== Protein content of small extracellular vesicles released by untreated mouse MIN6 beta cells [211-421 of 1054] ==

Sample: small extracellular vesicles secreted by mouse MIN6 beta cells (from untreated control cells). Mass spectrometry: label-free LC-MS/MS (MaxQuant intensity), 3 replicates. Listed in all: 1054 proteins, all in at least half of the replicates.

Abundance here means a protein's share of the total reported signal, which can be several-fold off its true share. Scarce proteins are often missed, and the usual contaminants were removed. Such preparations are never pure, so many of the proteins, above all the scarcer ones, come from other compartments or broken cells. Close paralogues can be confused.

rank	symbol	protein_id	name	amount (%)	found_in	usual_location
211	Ctsa	P16675	Lysosomal protective protein	0.051	3/3	lysosome
212	Aars1	Q8BGQ7	Alanine--tRNA ligase, cytoplasmic	0.05	3/3	cytoplasm and nucleus
213	Sub1	P11031	Activated RNA polymerase II transcriptional coactivator p15	0.05	3/3	nucleus
214	Rab14	Q91V41	Ras-related protein Rab-14	0.049	3/3	recycling endosome and early endosome membrane
215	Rps17	P63276	Small ribosomal subunit protein eS17	0.049	3/3	cytoplasm and nucleus
216	Gpc1	Q9QZF2	Glypican-1	0.049	3/3	cell membrane and endosome
217	Rab7a	P51150	Ras-related protein Rab-7a	0.048	3/3	cytoplasmic vesicle and phagosome membrane
218	Cntn1	P12960	Contactin-1	0.048	3/3	cell membrane
219	Rps6	P62754	Small ribosomal subunit protein eS6	0.048	3/3	cytoplasm and nucleus
220	Rpl10a	P53026	Large ribosomal subunit protein uL1	0.048	3/3	cytoplasm
221	Lpl	P11152	Lipoprotein lipase	0.047	3/3	cell membrane and secreted
222	Slc3a2	P10852	Amino acid transporter heavy chain SLC3A2	0.047	3/3	apical cell membrane and cell membrane
223	Cad	B2RQC6	Multifunctional protein CAD	0.046	3/3	cytoplasm and nucleus
224	Prmt1	Q9JIF0	Protein arginine N-methyltransferase 1	0.046	3/3	nucleus and nucleoplasm
225	Ddx3x/D1Pas1	Q62167	ATP-dependent RNA helicase DDX3X	0.046	3/3	cell membrane and nucleus
226	Rpl4	Q9D8E6	Large ribosomal subunit protein uL4	0.046	3/3	cytoplasm
227	Hnrnpk	P61979	Heterogeneous nuclear ribonucleoprotein K	0.045	3/3	cytoplasm and nucleus
228	Igf2	P09535	Insulin-like growth factor 2	0.045	3/3	secreted
229	Qdpr	Q8BVI4	Dihydropteridine reductase	0.044	3/3	
230	Ganab	Q8BHN3	Neutral alpha-glucosidase AB	0.044	3/3	endoplasmic reticulum and Golgi
231	Rpl13	P47963	Large ribosomal subunit protein eL13	0.044	3/3	cytoplasm
232	Ywhaq	P68254	14-3-3 protein theta	0.044	3/3	cytoplasm
233	Adh1	P00329	Alcohol dehydrogenase 1	0.043	3/3	cytoplasm
234	Ywhae	P62259	14-3-3 protein epsilon	0.043	3/3	nucleus and cytoplasm
235	Akr1b1	P45376	Aldo-keto reductase family 1 member B1	0.043	3/3	cytoplasm
236	Rps10	P63325	Small ribosomal subunit protein eS10	0.043	3/3	cytoplasm and nucleus
237	Csnk2a1	Q60737	Casein kinase II subunit alpha	0.042	3/3	nucleus
238	Mapk3	Q63844	Mitogen-activated protein kinase 3	0.042	3/3	cytoplasm and nucleus
239	Ppm1g	Q61074	Protein phosphatase 1G	0.042	3/3	nucleus and membrane
240	Blvrb	Q923D2	Flavin reductase (NADPH)	0.042	3/3	cytoplasm
241	Arf5	P84084	ADP-ribosylation factor 5	0.042	3/3	Golgi and cytoplasm
242	Rab6a/Rab6b	P35279	Ras-related protein Rab-6A	0.042	3/3	Golgi and cytoplasmic vesicle
243	Prdx1	P35700	Peroxiredoxin-1	0.042	3/3	cytoplasm
244	Rbm39	Q8VH51	RNA-binding protein 39	0.042	3/3	nucleus
245	Sfn	O70456	14-3-3 protein sigma	0.042	3/3	cytoplasm and nucleus
246	Psmc5	P62196	26S proteasome regulatory subunit 8	0.041	3/3	cytoplasm and nucleus
247	Supt16h	Q920B9	FACT complex subunit SPT16	0.041	3/3	nucleus and chromosome
248	Mif	P34884	Macrophage migration inhibitory factor	0.041	3/3	secreted and cytoplasm
249	Aco1	P28271	Cytoplasmic aconitate hydratase	0.041	3/3	cytoplasm and cytosol
250	Dars1	Q922B2	Aspartate--tRNA ligase, cytoplasmic	0.041	3/3	cytoplasm
251	Ssrp1	Q08943	FACT complex subunit SSRP1	0.041	3/3	nucleus and chromosome
252	Iapp	P12968	Islet amyloid polypeptide	0.04	3/3	secreted
253	Bmp1	P98063	Bone morphogenetic protein 1	0.04	3/3	Golgi and secreted
254	Nans	Q99J77	N-acetylneuraminate-9-phosphate synthase	0.04	3/3	cytoplasm
255	Dstn	Q9R0P5	Destrin	0.04	3/3	
256	Rpl7a	P12970	Large ribosomal subunit protein eL8	0.04	3/3	cytoplasm
257	Aldh9a1	Q9JLJ2	4-trimethylaminobutyraldehyde dehydrogenase	0.04	3/3	cytoplasm and cytosol
258	Cse1l	Q9ERK4	Exportin-2	0.039	3/3	cytoplasm and nucleus
259	Ahcyl1	Q80SW1	S-adenosylhomocysteine hydrolase-like protein 1	0.039	3/3	endoplasmic reticulum and cytoplasm
260	Farsa	Q8C0C7	Phenylalanine--tRNA ligase alpha subunit	0.039	3/3	cytoplasm
261	Aldob	Q91Y97	Fructose-bisphosphate aldolase B	0.039	3/3	cytoplasm and cytosol
262	Comp	Q9R0G6	Cartilage oligomeric matrix protein	0.039	3/3	secreted and extracellular space
263	Ehd1	Q9WVK4	EH domain-containing protein 1	0.039	3/3	recycling endosome membrane and early endosome membrane
264	Mcm6	P97311	DNA replication licensing factor MCM6	0.039	3/3	nucleus and chromosome
265	Igfals	P70389	Insulin-like growth factor-binding protein complex acid labile subunit	0.038	3/3	secreted and extracellular space
266	Mybbp1a	Q7TPV4	Myb-binding protein 1A	0.038	3/3	nucleus and nucleolus
267	Emilin1	Q99K41	EMILIN-1	0.038	3/3	secreted and extracellular space
268	Gars1	Q9CZD3	Glycine--tRNA ligase	0.037	3/3	cytoplasm and mitochondrion
269	Snrnp200	Q6P4T2	U5 small nuclear ribonucleoprotein 200 kDa helicase	0.036	3/3	nucleus
270	Ttyh2	Q3TH73	Protein tweety homolog 2	0.036	3/3	cell membrane
271	Rps20	P60867	Small ribosomal subunit protein uS10	0.036	3/3	cytoplasm
272	Psmc4	P54775	26S proteasome regulatory subunit 6B	0.036	3/3	cytoplasm and nucleus
273	Igf2r	Q07113	Cation-independent mannose-6-phosphate receptor	0.035	3/3	Golgi and endosome membrane
274	Dynll1	P63168	Dynein light chain 1, cytoplasmic	0.035	3/3	cytoplasm and cytoskeleton
275	Srsf5	O35326	Serine/arginine-rich splicing factor 5	0.035	3/3	nucleus
276	Gsta1/Gsta3/Gsta2	P13745	Glutathione S-transferase A1	0.034	3/3	
277	Iars1	Q8BU30	Isoleucine--tRNA ligase, cytoplasmic	0.034	3/3	cytoplasm and cytosol
278	Ncam1	P13595	Neural cell adhesion molecule 1	0.034	3/3	cell membrane
279	Rps14	P62264	Small ribosomal subunit protein uS11	0.034	3/3	cytoplasm and nucleus
280	Nono	Q99K48	Non-POU domain-containing octamer-binding protein	0.034	3/3	nucleus and nucleolus
281	Akr1a1	Q9JII6	Aldo-keto reductase family 1 member A1	0.033	3/3	cytoplasm and cytosol
282	U2af1	Q9D883	Splicing factor U2AF 35 kDa subunit	0.033	3/3	nucleus
283	Atp1b1	P14094	Sodium/potassium-transporting ATPase subunit beta-1	0.033	3/3	cell membrane and apical cell membrane
284	Psmd11	Q8BG32	26S proteasome non-ATPase regulatory subunit 11	0.032	3/3	
285	Ywhag	P61982	14-3-3 protein gamma	0.032	3/3	cytoplasm and cytosol
286	Rpl15	Q9CZM2	Large ribosomal subunit protein eL15	0.032	3/3	cytoplasm
287	Nbea	Q9EPN1	Neurobeachin	0.032	2/3	membrane and endomembrane system
288	Hspa5	P20029	Endoplasmic reticulum chaperone BiP	0.031	3/3	endoplasmic reticulum and melanosome
289	Copb1	Q9JIF7	Coatomer subunit beta	0.031	3/3	cytoplasm and Golgi
290	Psmc1	P62192	26S proteasome regulatory subunit 4	0.031	3/3	cytoplasm and nucleus
291	Rpl30	P62889	Large ribosomal subunit protein eL30	0.031	3/3	cytoplasm
292	Sec31a	Q3UPL0	Protein transport protein Sec31A	0.031	3/3	cytoplasm and cytoplasmic vesicle
293	Ctsz	Q9WUU7	Cathepsin Z	0.03	3/3	lysosome
294	Bccip	Q9CWI3	BRCA2 and CDKN1A-interacting protein	0.03	3/3	nucleus and cytoplasm
295	Copg1	Q9QZE5	Coatomer subunit gamma-1	0.03	3/3	cytoplasm and cytosol
296	Dnm2	P39054	Dynamin-2	0.03	3/3	cytoplasm and cytoskeleton
297	Etfa	Q99LC5	Electron transfer flavoprotein subunit alpha, mitochondrial	0.03	3/3	mitochondrion
298	B4gat1	Q8BWP8	Beta-1,4-glucuronyltransferase 1	0.029	3/3	Golgi
299	Luc7l2	Q7TNC4	Putative RNA-binding protein Luc7-like 2	0.029	2/3	nucleus and nucleoplasm
300	Gnai2/Gnai1	P08752	Guanine nucleotide-binding protein G(i) subunit alpha-2	0.029	3/3	cytoplasm and cytoskeleton
301	Hpd	P49429	4-hydroxyphenylpyruvate dioxygenase	0.029	3/3	cytoplasm and endoplasmic reticulum
302	Actr3	Q99JY9	Actin-related protein 3	0.029	3/3	cytoplasm and cytoskeleton
303	Ilk	O55222	Scaffold protein ILK	0.029	3/3	cell junction and focal adhesion
304	Prdx6	O08709	Peroxiredoxin-6	0.029	3/3	cytoplasm and lysosome
305	Eif4a3	Q91VC3	Eukaryotic initiation factor 4A-III	0.028	3/3	nucleus and cytoplasm
306	Glul	P15105	Glutamine synthetase	0.028	3/3	cytoplasm and cytosol
307	Adh5	P28474	Alcohol dehydrogenase class-3	0.028	3/3	cytoplasm
308	Rpl18	P35980	Large ribosomal subunit protein eL18	0.028	3/3	cytoplasm and cytosol
309	Tuba1a/Tuba3a	P68369	Tubulin alpha-1A chain	0.028	3/3	cytoplasm and cytoskeleton
310	Uap1l1	Q3TW96	UDP-N-acetylhexosamine pyrophosphorylase-like protein 1	0.028	3/3	
311	Cpn1	Q9JJN5	Carboxypeptidase N catalytic chain	0.027	3/3	secreted and extracellular space
312	Nap1l1	P28656	Nucleosome assembly protein 1-like 1	0.027	3/3	nucleus and cytoplasm
313	Psmc2	P46471	26S proteasome regulatory subunit 7	0.027	3/3	cytoplasm
314	Cdk1	P11440	Cyclin-dependent kinase 1	0.027	3/3	nucleus and cytoplasm
315	Eif3e	P60229	Eukaryotic translation initiation factor 3 subunit E	0.027	3/3	cytoplasm and nucleus
316	Tspan7	Q62283	Tetraspanin-7	0.027	3/3	membrane
317	Psmc3	O88685	26S proteasome regulatory subunit 6A	0.027	3/3	cytoplasm and nucleus
318	Rab11b/Rab11a	P46638	Ras-related protein Rab-11B	0.026	3/3	recycling endosome membrane and cytoplasmic vesicle
319	Mapre2	Q8R001	Microtubule-associated protein RP/EB family member 2	0.026	3/3	cytoplasm and cytoskeleton
320	Ldlr	P35951	Low-density lipoprotein receptor	0.026	3/3	cell membrane and membrane
321	Cyb5r3	Q9DCN2	NADH-cytochrome b5 reductase 3	0.026	3/3	endoplasmic reticulum and mitochondrion
322	Eif3i	Q9QZD9	Eukaryotic translation initiation factor 3 subunit I	0.025	3/3	cytoplasm
323	Lcat	P16301	Phosphatidylcholine-sterol acyltransferase	0.025	3/3	secreted
324	Vcp	Q01853	Transitional endoplasmic reticulum ATPase	0.025	3/3	cytoplasm and cytosol
325	Rps12	P63323	Small ribosomal subunit protein eS12	0.025	2/3	nucleus and nucleolus
326	Rpl14	Q9CR57	Large ribosomal subunit protein eL14	0.025	3/3	cytoplasm
327	Atic	Q9CWJ9	Bifunctional purine biosynthesis protein ATIC	0.025	3/3	cytoplasm and cytosol
328	Tubb2a	Q7TMM9	Tubulin beta-2A chain	0.025	3/3	cytoplasm and cytoskeleton
329	Chd4	Q6PDQ2	Chromodomain-helicase-DNA-binding protein 4	0.025	3/3	nucleus and cytoplasm
330	Rpl3	P27659	Large ribosomal subunit protein uL3	0.025	3/3	nucleus and nucleolus
331	Eno3	P21550	Beta-enolase	0.025	3/3	cytoplasm
332	App	P12023	Amyloid-beta precursor protein	0.024	2/3	cell membrane and membrane
333	Ap3b2	Q9JME5	AP-3 complex subunit beta-2	0.024	3/3	cytoplasmic vesicle and clathrin-coated vesicle membrane
334	Qsox1	Q8BND5	Sulfhydryl oxidase 1	0.024	3/3	Golgi and secreted
335	Nap1l4	Q78ZA7	Nucleosome assembly protein 1-like 4	0.024	3/3	nucleus and cytoplasm
336	Eif3m	Q99JX4	Eukaryotic translation initiation factor 3 subunit M	0.024	3/3	cytoplasm
337	Mat2a	Q3THS6	S-adenosylmethionine synthase isoform type-2	0.024	3/3	
338	Umps	P13439	Uridine 5'-monophosphate synthase	0.023	3/3	
339	Eif3h	Q91WK2	Eukaryotic translation initiation factor 3 subunit H	0.023	3/3	cytoplasm
340	Pcbp1	P60335	Poly(rC)-binding protein 1	0.023	3/3	nucleus and cytoplasm
341	Taldo1	Q93092	Transaldolase	0.023	3/3	nucleus and cytoplasm
342	Atp6v1a	P50516	V-type proton ATPase catalytic subunit A	0.023	3/3	cytoplasm and cytosol
343	Cbr1	P48758	Carbonyl reductase [NADPH] 1	0.023	3/3	cytoplasm
344	Rsu1	Q01730	Ras suppressor protein 1	0.023	3/3	
345	Pcbp2	Q61990	Poly(rC)-binding protein 2	0.023	3/3	nucleus and cytoplasm
346	Hnrnpd	Q60668	Heterogeneous nuclear ribonucleoprotein D0	0.023	3/3	nucleus and cytoplasm
347	Eif5a	P63242	Eukaryotic translation initiation factor 5A-1	0.023	3/3	cytoplasm and nucleus
348	Capza2	P47754	F-actin-capping protein subunit alpha-2	0.022	3/3	
349	Lypla2	Q9WTL7	Acyl-protein thioesterase 2	0.022	3/3	cytoplasm
350	Sf3a3	Q9D554	Splicing factor 3A subunit 3	0.022	3/3	nucleus
351	Srm	Q64674	Spermidine synthase	0.022	3/3	
352	Psmd7	P26516	26S proteasome non-ATPase regulatory subunit 7	0.022	3/3	
353	Rpl29	P47915	Large ribosomal subunit protein eL29	0.022	3/3	cytoplasm
354	Cd63	P41731	CD63 antigen	0.022	2/3	cell membrane and lysosome
355	Cand1	Q6ZQ38	Cullin-associated NEDD8-dissociated protein 1	0.022	3/3	cytoplasm and nucleus
356	Cd81	P35762	CD81 antigen	0.022	3/3	cell membrane and basolateral cell membrane
357	Tkt	P40142	Transketolase	0.022	3/3	
358	Ddx17	Q501J6	Probable ATP-dependent RNA helicase DDX17	0.022	3/3	nucleus and nucleolus
359	Fbl	P35550	rRNA 2'-O-methyltransferase fibrillarin	0.022	3/3	nucleus and nucleolus
360	Cotl1	Q9CQI6	Coactosin-like protein	0.021	3/3	cytoplasm and cytoskeleton
361	Rpl8	P62918	Large ribosomal subunit protein uL2	0.021	2/3	cytoplasm
362	Serpinh1	P19324	Serpin H1	0.021	3/3	endoplasmic reticulum
363	Sytl4	Q9R0Q1	Synaptotagmin-like protein 4	0.021	3/3	membrane and cytoplasmic vesicle
364	Sacs	Q9JLC8	Sacsin	0.021	2/3	cytoplasm
365	Rab3a	P63011	Ras-related protein Rab-3A	0.021	3/3	cytoplasm and cytosol
366	Eif3k	Q9DBZ5	Eukaryotic translation initiation factor 3 subunit K	0.021	3/3	nucleus and cytoplasm
367	Fkbp4	P30416	Peptidyl-prolyl cis-trans isomerase FKBP4	0.021	3/3	cytoplasm and cytosol
368	Gdi1	P50396	Rab GDP dissociation inhibitor alpha	0.021	3/3	cytoplasm and Golgi
369	Rpl31	P62900	Large ribosomal subunit protein eL31	0.021	3/3	cytoplasm
370	Gamt	O35969	Guanidinoacetate N-methyltransferase	0.021	3/3	cell projection and microvillus
371	Gcg	P55095	Pro-glucagon	0.021	3/3	secreted
372	Tpp1	O89023	Tripeptidyl-peptidase 1	0.021	3/3	lysosome and melanosome
373	Hspg2	Q05793	Basement membrane-specific heparan sulfate proteoglycan core protein	0.02	3/3	secreted and extracellular space
374	Rpl27a	P14115	Large ribosomal subunit protein uL15	0.02	3/3	cytoplasm
375	Rpl11	Q9CXW4	Large ribosomal subunit protein uL5	0.02	3/3	nucleus and nucleolus
376	Esd	Q9R0P3	S-formylglutathione hydrolase	0.02	3/3	cytoplasm and cytoplasmic vesicle
377	Iap	P03975	IgE-binding protein	0.02	3/3	
378	Rpl22	P67984	Large ribosomal subunit protein eL22	0.02	2/3	cytoplasm
379	Nucks1	Q80XU3	Nuclear ubiquitous casein and cyclin-dependent kinase substrate 1	0.02	3/3	nucleus and chromosome
380	Nutf2	P61971	Nuclear transport factor 2	0.02	3/3	cytoplasm and cytosol
381	Elavl1	P70372	ELAV-like protein 1	0.02	3/3	cytoplasm and nucleus
382	Dctn1	O08788	Dynactin subunit 1	0.02	3/3	cytoplasm and cytoskeleton
383	Rplp2	P99027	Large ribosomal subunit protein P2	0.019	3/3	
384	Prpf40a	Q9R1C7	Pre-mRNA-processing factor 40 homolog A	0.019	3/3	nucleus
385	Rpl9	P51410	Large ribosomal subunit protein uL6	0.019	3/3	cytoplasm
386	Dhx15	O35286	ATP-dependent RNA helicase DHX15	0.019	3/3	nucleus and nucleolus
387	Coro1a	O89053	Coronin-1A	0.019	3/3	cytoplasm and cytoskeleton
388	Prpf8	Q99PV0	Pre-mRNA-processing-splicing factor 8	0.019	3/3	nucleus
389	Mst1	P26928	Hepatocyte growth factor-like protein	0.019	3/3	secreted
390	Rps23	P62267	Small ribosomal subunit protein uS12	0.019	3/3	cytoplasm and cytosol
391	Clec11a	O88200	C-type lectin domain family 11 member A	0.019	3/3	cytoplasm and secreted
392	Pgd	Q9DCD0	6-phosphogluconate dehydrogenase, decarboxylating	0.018	3/3	cytoplasm
393	Lars1	Q8BMJ2	Leucine--tRNA ligase, cytoplasmic	0.018	3/3	cytoplasm
394	Itm2b	O89051	Integral membrane protein 2B	0.018	3/3	Golgi and cell membrane
395	Ppp1ca	P62137	Serine/threonine-protein phosphatase PP1-alpha catalytic subunit	0.018	2/3	cytoplasm and nucleus
396	Uso1	Q9Z1Z0	General vesicular transport factor p115	0.018	3/3	cytoplasm and cytosol
397	Nsf	P46460	Vesicle-fusing ATPase	0.018	3/3	cytoplasm
398	Ppt1	O88531	Palmitoyl-protein thioesterase 1	0.018	3/3	lysosome and secreted
399	Sqstm1	Q64337	Sequestosome-1	0.018	3/3	cytoplasmic vesicle and autophagosome
400	Hapln4	Q80WM4	Hyaluronan and proteoglycan link protein 4	0.018	3/3	secreted and extracellular space
401	Psmc6	P62334	26S proteasome regulatory subunit 10B	0.018	3/3	cytoplasm and nucleus
402	Mrc2	Q64449	C-type mannose receptor 2	0.018	3/3	membrane
403	Pdyn	O35417	Proenkephalin-B	0.018	3/3	secreted
404	Xpo1	Q6P5F9	Exportin-1	0.018	3/3	cytoplasm and nucleus
405	Nars1	Q8BP47	Asparagine--tRNA ligase, cytoplasmic	0.018	3/3	cytoplasm
406	Kpnb1	P70168	Importin subunit beta-1	0.018	3/3	cytoplasm and nucleus
407	Ap3d1	O54774	AP-3 complex subunit delta-1	0.017	3/3	cytoplasm and Golgi
408	Psap	Q61207	Prosaposin	0.017	3/3	secreted and lysosome
409	Ace	P09470	Angiotensin-converting enzyme	0.017	3/3	cell membrane and cytoplasm
410	Ctsl	P06797	Procathepsin L	0.017	3/3	lysosome and apical cell membrane
411	Hnrnph1	O35737	Heterogeneous nuclear ribonucleoprotein H	0.017	3/3	nucleus and nucleoplasm
412	Gng12	Q9DAS9	Guanine nucleotide-binding protein G(I)/G(S)/G(O) subunit gamma-12	0.017	3/3	cell membrane
413	Plod3	Q9R0E1	Multifunctional procollagen lysine hydroxylase and glycosyltransferase LH3	0.017	2/3	rough endoplasmic reticulum and endoplasmic reticulum
414	Myh9	Q8VDD5	Myosin-9	0.017	3/3	cytoplasm and cytoskeleton
415	Top2a	Q01320	DNA topoisomerase 2-alpha	0.017	3/3	cytoplasm and nucleus
416	Eef1d	P57776	Elongation factor 1-delta	0.017	3/3	nucleus
417	Ggh	Q9Z0L8	Gamma-glutamyl hydrolase	0.017	3/3	secreted and extracellular space
418	Clic1	Q9Z1Q5	Chloride intracellular channel protein 1	0.017	3/3	nucleus and cytoplasm
419	Elp1	Q7TT37	Elongator complex protein 1	0.017	3/3	cytoplasm and nucleus
420	Ogn	Q62000	Mimecan	0.017	3/3	secreted and extracellular space
421	Psmd13	Q9WVJ2	26S proteasome non-ATPase regulatory subunit 13	0.017	3/3	